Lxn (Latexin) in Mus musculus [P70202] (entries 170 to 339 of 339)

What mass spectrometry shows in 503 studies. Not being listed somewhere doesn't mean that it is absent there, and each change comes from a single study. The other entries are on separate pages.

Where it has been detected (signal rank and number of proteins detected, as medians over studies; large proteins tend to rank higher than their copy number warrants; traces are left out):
  spleen T cells; no. 2000 of 3300 (1 study)
  ileum; no. 2700 of 6100 (1 study)
  somites; no. 3000 of 7500 (1 study)
  activated splenocytes; no. 2500 of 5000 (1 study)
  muscle stem cells; no. 2700 of 5900 (2 studies, 2600 to 2800)
  RAW264.7 cells (Mus musculus with Streptococcus suis); no. 1900 of 2800 (1 study)
  C2C12 myotubes; no. 2200 of 3800 (3 studies, 1300 to 4000)
  intestinal organoids; no. 2600 of 5300 (2 studies)
  preCFU-E bone marrow progenitors; no. 2400 of 4400 (1 study)
  mesangial cells; no. 2100 of 3500 (1 study)
  distal colon; no. 2800 of 6000 (1 study)
  Hoxb8 progenitor cells; no. 2500 of 4800 (1 study)
  Hoxb8-derived neutrophils; no. 2300 of 3900 (1 study)
  mixed forebrain culture; no. 2100 of 3300 (1 study)
  Ba/F3 cells; no. 2800 of 5700 (1 study)
  lineage-negative bone marrow cells; no. 2400 of 4000 (1 study)
  hippocampal graft (Homo sapiens with Mus musculus); no. 3300 of 7600 (1 study)
  spleen; no. 3100 of 7000 (10 studies, middle half 2400 to 3500)
  IMG microglial cells; no. 3300 of 7700 (2 studies, 3000 to 3600)
  soleus muscle; no. 2400 of 4200 (3 studies, 1600 to 2900)
  intestinal epithelial cells; no. 3200 of 7300 (1 study)
  forearm bone; no. 3000 of 6400 (1 study)
  Paneth cells; no. 2600 of 4600 (1 study)
  Paneth cells (Mus musculus with Salmonella enterica); no. 2600 of 4600 (1 study)
  pancreatic cancer organoids; no. 2700 of 5100 (1 study)
  mammary xenograft tumor (Homo sapiens with Mus musculus); no. 3400 of 8100 (1 study)
  CD8+ T cells; no. 3200 of 6700 (7 studies, 1300 to 5300)
  kidney glomerulus; no. 3600 of 8800 (1 study)
  liver sinusoidal endothelial cells; no. 3100 of 6500 (1 study)
  bone marrow neutrophils; no. 2500 of 4100 (2 studies, 2400 to 2700)
  kidney; no. 3200 of 6600 (11 studies, middle half 2300 to 3700)
  neural progenitor cells; no. 2700 of 4600 (2 studies, 1100 to 4300)
  spermatogonia; no. 3400 of 7300 (1 study)
  embryo head; no. 3400 of 7400 (1 study)
  right atrium; no. 3000 of 5500 (1 study)
  embryonic stem cells; no. 3100 of 6000 (4 studies, 2600 to 4300)
  B16-F10 cells; no. 3400 of 7400 (1 study)
  neural stem cells; no. 3200 of 6500 (2 studies, 1300 to 5100)
  neuroblastoma tumor; no. 3700 of 8200 (2 studies, 3300 to 4000)
  brown adipose tissue; no. 3100 of 6000 (4 studies, 2200 to 3700)
  B16 cells; no. 3000 of 5600 (1 study)
  KP-1 cells; no. 2400 of 3600 (1 study)
  proximal colon; no. 3100 of 5900 (1 study)
  colon epithelial cells; no. 3100 of 5800 (2 studies, 2600 to 3600)
  ML-1 cells; no. 3500 of 7000 (1 study)
  testis; no. 3900 of 8400 (3 studies, 3800 to 4300)
  heart; no. 2800 of 4500 (7 studies, 1800 to 3400)
  femur; no. 3400 of 6200 (1 study)
  calvaria; no. 2900 of 4600 (1 study)
  left atrium; no. 3200 of 5500 (1 study)
  spleen B cells; no. 3200 of 5300 (1 study)
  MutuDC cells; no. 3600 of 6400 (1 study)
  liver; no. 3800 of 7300 (10 studies, middle half 3700 to 4900)
  left ventricle; no. 3200 of 5100 (2 studies, 3000 to 3500)
  pelvis; no. 3600 of 6100 (1 study)
  LLC cells; no. 3400 of 5500 (1 study)
  embryonic cerebral cortex; no. 3700 of 6200 (2 studies, 2600 to 4700)
  retina; no. 4100 of 7700 (1 study)
  right ventricle; no. 3400 of 5000 (2 studies)
  embryo; no. 3800 of 5700 (1 study)
  Th2 cells; no. 4300 of 7100 (1 study)
  B cells; no. 4300 of 6800 (2 studies, 4200 to 4500)
  diaphragm; no. 4200 of 6100 (1 study)

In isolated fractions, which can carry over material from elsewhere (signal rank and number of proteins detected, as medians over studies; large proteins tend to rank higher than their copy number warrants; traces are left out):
  astrocytes, culture medium; no. 150 of 3400 (1 study)
  hippocampus, cytosol; no. 340 of 7800 (1 study)
  frontal cortex, synaptosomes; no. 340 of 3000 (1 study)
  cortical cultures, culture medium (Mus musculus with Human alphaherpesvirus 1); no. 340 of 2600 (1 study)
  brain microvessels, microvascular fragments; no. 660 of 9100 (1 study)
  cortical cultures, culture medium; no. 360 of 2500 (1 study)
  hippocampus, soluble fraction; no. 300 of 1500 (1 study)
  cerebral cortex, synaptosomes; no. 720 of 8100 (1 study)
  cerebral cortex, cytosol; no. 740 of 8200 (1 study)
  inferior colliculus, synaptosome-enriched P2 fraction; no. 580 of 4700 (1 study)
  embryonic fibroblasts, cytoplasm; no. 430 of 2000 (1 study)
  gonadal white adipocytes, culture medium; no. 840 of 6900 (1 study)
  brain, membranes; no. 500 of 2300 (2 studies, 160 to 840)
  hippocampus, synaptosomes; no. 760 of 5000 (3 studies, 710 to 960)
  brain, extracellular vesicles; no. 730 of 3700 (1 study)
  brain, mitochondria; no. 600 of 2400 (1 study)
  hippocampus, P2 membrane fraction; no. 690 of 2900 (1 study)
  bone marrow, cytoplasm; no. 1200 of 7300 (1 study)
  lung, nuclear extract; no. 1200 of 7400 (1 study)
  iKras PDAC cells, OOPS organic phase; no. 780 of 2600 (1 study)
  cerebellum, synaptic membranes; no. 870 of 3000 (1 study)
  hepatic stellate cells, cytosol; no. 940 of 3100 (1 study)
  cerebral cortex, synaptoneurosomes; no. 2400 of 8600 (1 study)
  bone marrow, membranes; no. 2700 of 8900 (1 study)

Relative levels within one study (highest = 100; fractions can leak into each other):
  thymus 100, lung 73, spleen 28
  microglia 100, cultured microglia 64, BV-2 cells 18
  brain 100, liver 30, kidney 25
  brain 100, lung 50, gonadal adipose tissue 23, stomach 22, down to kidney 7
  sciatic nerve 100, dorsal spinal cord 56, dorsal root ganglion 52, paw skin 10
  fractions of neural stem cells: cytosol 100, whole 70, nucleus 40

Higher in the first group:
  trametinib plus nintedanib (3 days) vs untreated [secreted proteins in concentrated culture supernatant of mouse 9091 pancreatic cancer cells]: 1.9x (n=3)
  trametinib plus nintedanib (7 days) vs untreated [secreted proteins in concentrated culture supernatant of mouse 9091 pancreatic cancer cells]: 1.7x (n=3)
  obese vs lean mice, ultracentrifugation-isolated AdEVs [adipocyte-derived extracellular vesicles from epididymal white adipose tissue of male C57BL/6J mice, isolated by ultracentrifugation]: 2.7x (n=4)
  MYCi361 vs untreated, both activated [primary B cells from mouse lymph nodes]: 1.9x (n=3)
  mTOR inhibitor (2 days) vs normal E4.5 [single pre-implantation mouse embryos]: 2.1x (n=5)
  mTOR inhibitor (5 days) vs normal E4.5 [single pre-implantation mouse embryos]: 2x (n=4)
  leukemia with heterozygous mutant IL7R vs control pro/pre-B cells [sorted CD45-intermediate B220-intermediate IgM-negative pro- and pre-B cell precursors from bone marrow of mice]: 2.4x (n=3)
  sorafenib vs DMSO [C2C12 mouse myotubes]: 3.8x (n=3)
  FOXK1 overexpression vs empty vector, both activated with CD3/CD28 for 48 h [primary CD4+ T cells from mice transduced with a Foxk1 vector vs primary CD4+ T cells from mice transduced with an empty vector]: 1.6x (n=4)
  Beng50 vs untreated, wild-type cells [cultured mouse cells with wild-type ZNG1]: 2.7x (n=4)
  day 3 vs day 0 of reprogramming, CYLD-deficient [mouse embryonic fibroblasts and early iPSC colonies during reprogramming with Yamanaka factors]: 1.9x (n=3)
  RDEB vs wild type, 3-4 weeks old [forepaws of mice]: 2.2x (n=3)
  day 4 neutrophils vs day 0 progenitors, control cells [neutrophils differentiated from mouse Hoxb8 cells for 4 days vs mouse Hoxb8 cell-derived progenitors, before differentiation]: 1.6x (n=3)
  high-fat diet-induced obesity vs chow-fed control [inguinal white adipose tissue of adult male C57BL/6J mice]: 3x (n=5)
  4-OHT-induced Cdk8 deletion (Cdk8/19 knockout) vs ethanol vehicle [small intestinal organoids from VillinCreER T2 Cdk8 flox/flox Cdk19 knockout mice]: 2x (n=3)
  unilateral ureteral obstruction vs sham operation [kidney of adult mice]: quantified only in UUO (n=5)
  liver-specific Uox knockout vs control [kidney of mice with hepatocyte-specific Uox deletion and control mice]: 1.8x (n=6)
  high-fat diet, L-NAME and chronic hypoxia vs standard chow diet [left ventricle of adult mice]: 2x (n=5)
  chronic hypoxia added to high-fat diet and L-NAME vs high-fat diet and L-NAME alone [left ventricle of adult mice]: 1.8x (n=5)
  hepatocyte-specific Atg7 knockout vs control [cytoplasmic fraction of livers from 3-month-old C57BL/6 mice]: 9.4x
  hepatocyte Atg7 knockout with p62 S351A vs control [cytoplasmic fraction of livers from 3-month-old C57BL/6 mice]: 6.2x
  C26 tumour-bearing cachexia vs PBS control, both vehicle-treated [liver of adult male CD2F1 mice]: 2.1x (n=4)
  32 °C vs 37 °C, both in 350 mOsm/l medium [quiescent primary lung fibroblasts from mice, grown to confluence in culture]: 2x (n=2)
  IgE, IL-4 and IL-33 vs untreated [cultured primary mouse mast cells]: 1.7x (n=4)
  high-fat diet, L-NAME and chronic hypoxia vs standard chow diet [right ventricle of adult mice]: 2.8x (n=4)
  chronic hypoxia vs standard chow diet (normoxia) [right ventricle of adult mice]: 2.4x (n=4)
  chronic hypoxia added to high-fat diet and L-NAME vs high-fat diet and L-NAME alone [right ventricle of adult mice]: 2.5x (n=5)
  pathogenic Th2 (TSLP + anti-GITR) vs classical Th2 polarisation, in HDAC1 knockout cells [in vitro polarised CD4+ T cells from spleen and lymph nodes of mice]: 1.8x (n=4)

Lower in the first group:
  low-quality vs standard-quality feeder layer, medium at 16 h [conditioned medium of lethally irradiated mouse 3T3-J2 fibroblast feeder cells]: 2x (n=3)
  LPS + IL-4 stimulation vs naive [primary B cells from mouse lymph nodes, activated in culture]: 3.3x (n=3)
  activated vs naive [primary B cells from mouse lymph nodes]: 3.3x (n=3)
  LPS and IL-4 (24 h) vs naive [CD19+ B cells sorted from lymph nodes of adult C57BL/6 mice]: 1.7x (n=3)
  anti-IgM + anti-CD40 + IL-4 (40 h) vs naive [B cells purified from lymph nodes of adult C57BL/6 mice]: 1.6x (n=3)
  anti-IgM + IL-4 (40 h) vs naive [B cells purified from lymph nodes of adult C57BL/6 mice]: 1.6x (n=3)
  FOXO inhibitor vs none, both with L-carnitine under mTOR inhibitor for 5 days [single pre-implantation mouse embryos]: 1.7x (n=5)
  CD3/CD28 stimulation for 48 h vs not stimulated, Foxk1 knockout [CD8+ T cells from wild-type mice]: 1.9x (n=4)
  wild-type C. rodentium-attached cells (6 dpi) vs uninfected [EpCAM+ colonic epithelial cells sorted from distal colon of C57BL/6 mice]: 5.4x (n=3)
  CRM12 C. rodentium-attached cells (6 dpi) vs uninfected [EpCAM+ colonic epithelial cells sorted from distal colon of C57BL/6 mice]: 4x (n=3)
  C. rodentium-attached vs non-attached cells, wild-type infection at 6 dpi [EpCAM+ colonic epithelial cells sorted from distal colon of C57BL/6 mice]: 2.4x (n=3)
  C. rodentium-attached vs non-attached cells, CRM12 infection at 6 dpi [EpCAM+ colonic epithelial cells sorted from distal colon of C57BL/6 mice]: 2.3x (n=3)
  CYLD-deficient vs wild-type, day 4 of reprogramming [mouse embryonic fibroblasts and early iPSC colonies during reprogramming with Yamanaka factors]: 2.4x (n=3)
  72 h of epiblast-like cell induction vs untreated [mouse embryonic stem cells (E14TG2a) differentiated towards epiblast-like cells]: 3.2x (n=4)
  4 weeks high-fat diet then 4 weeks chow vs 8 weeks regular chow [epididymal visceral white adipose tissue of mice]: 1.7x (n=5)
  Sindbis-eGFP vector (72 h) vs PBS injection [organotypic hippocampal slice cultures from C57BL/6 mouse pups]: 1.6x (n=6)
  Kras G12D induction (doxycycline 24 h) vs uninduced [RNA-crosslinked protein interface fraction (OOPS) of mouse iKras pancreatic ductal adenocarcinoma cells]: 2.7x (n=6)
  Kras G12D induction (doxycycline 24 h) vs uninduced [organic phase (non-RNA-bound) protein fraction (OOPS) of mouse iKras pancreatic ductal adenocarcinoma cells]: 1.6x (n=8)
  wild-type Citrobacter rodentium infection vs uninfected [intestinal epithelial cells isolated from the colon of mice]: 1.7x (n=2)
  4 weeks vs 1 week of age [kidney of C57BL/6J mice]: 2.1x (n=10)
  p62 T352A knock-in vs p62 wild type, both with hepatocyte Atg7 knockout [cytoplasmic fraction of livers from 3-month-old C57BL/6 mice]: 29x
  osmotic stress (sucrose 450 mosm/L, 24 h) vs control medium, both Bpgm knockdown [mouse embryonic fibroblast (MEF) cells]: 1.6x (n=5)
  24 h activation with anti-CD3/CD28 vs resting, young mice [naive CD4+ T cells purified from spleens of mice]: 2.7x (n=3)
  valinomycin vs vehicle [mouse NIH-3T3 fibroblasts]: quantified only in DMSO control (n=3)
  round spermatids vs late diplotene spermatocytes [sorted male germ cells from mouse testis]: 1.6x (n=3)
  zygotene vs leptotene spermatocytes [sorted male germ cells from mouse testis]: 2.2x (n=3)
  cold (5 °C) vs thermoneutral (30 °C), 3 weeks [subcutaneous white adipose tissue of male C57BL/6J mice]: 1.5x (n=5)

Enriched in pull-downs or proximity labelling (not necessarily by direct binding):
  β17-mCherry pull-down vs mCherry alone [anti-mCherry immunoprecipitates from lentivirally transduced primary cortical neurons of mouse embryos cultured in vitro]: quantified only in β17 bait (n=4)

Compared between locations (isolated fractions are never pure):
  MoVes vs small EVs [extracellular vesicles from mouse 4T1 breast cancer cells]: 2.3x higher (n=3)
  brain capillary fraction vs whole brain lysate [Mus musculus]: 2.7x lower (n=4)
  isolated brain endothelial cells vs full brain tissue [Mus musculus]: 2.2x lower (n=4)
  cerebellum vs hippocampus, males [Mus musculus synaptic membranes]: 5.5x higher (n=4)
  GFP-positive interneurons vs GFP-negative cells, both sham [Mus musculus]: 4.3x lower (n=6)
  cTECs vs mTECs [Mus musculus]: 2.1x lower (n=3)
  kidney vs brain [Mus musculus]: 4.3x lower (n=2)
  kidney vs brain [Mus musculus]: 4x lower (n=2)
  liver vs brain [Mus musculus]: 3.9x lower (n=2)
  liver vs brain [Mus musculus]: 3.4x lower (n=2)
  lung vs kidney [Mus musculus]: quantified only in lung (n=3)
  lung vs liver, ZT7 [Mus musculus nuclear extract]: quantified only in Lung ZT7 (n=3)
  lung vs liver, ZT10 [Mus musculus nuclear extract]: quantified only in Lung ZT10 (n=3)
  nucleus vs cytosol [mouse neural stem cells]: 2.5x lower (n=4)
  sorted mast cells vs total peritoneal exudate cells [Mus musculus]: 16x higher (n=6)
  pDC vs cDC1 [Mus musculus]: 1.8x higher (n=4)
  preCFU-E vs preMegE, both wild type [Mus musculus]: 2.4x lower (n=3)
  right atrium vs right ventricle [heart tissue of mice]: 1.7x higher (n=3)
  thymus vs spleen [Mus musculus]: 3.1x higher (n=3)

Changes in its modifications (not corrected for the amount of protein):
  S130 phosphorylation (P70202): pilocarpine-induced status epilepticus vs mock treatment, both 24 h after, diazepam given to both [hippocampus of adult male C57BL/6N mice]: 1.3x higher (n=4)
  T27 phosphorylation (P70202): JAK2 V617F vs wild-type JAK2, both untreated [mouse Ba/F3 pro-B cells expressing JAK2]: quantified only in V617F untreated (n=4)